## Sugars and organic acids in uninoculated roots of a clubroot-susceptible Brassica napus line, day 1

Roots of a clubroot-susceptible doubled-haploid Brassica napus line were harvested one day after mock treatment. They were profiled by hydrophilic-interaction LC-MS in negative mode for sugars, sugar phosphates and organic acids, with several seedlings pooled per sample. This serves as the healthy reference for the susceptible genotype in an early-infection study of clubroot.

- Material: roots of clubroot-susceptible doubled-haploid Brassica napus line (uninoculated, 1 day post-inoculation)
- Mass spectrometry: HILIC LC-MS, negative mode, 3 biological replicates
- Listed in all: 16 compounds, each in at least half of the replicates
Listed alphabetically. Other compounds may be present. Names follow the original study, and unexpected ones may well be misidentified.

compound	seen_in
2-Hydroxyglutaric acid	3/3
2-Oxoglutaric acid	3/3
cis-Aconitic acid	3/3
Citric acid	3/3
Fructose	3/3
Fumaric acid	3/3
Gluconic acid	3/3
Glucose	3/3
Lactic acid	3/3
Malic acid	3/3
Pyruvic acid	3/3
Ribose	2/3
Ribose 5-phosphate	3/3
Sedoheptulose 7-phosphate	3/3
Succinic acid	3/3
Sucrose	3/3

Mannitol, part of the targeted panel, is not among the compounds listed here. The listed compounds span glycolysis end products, the pentose phosphate pathway and the tricarboxylic acid cycle.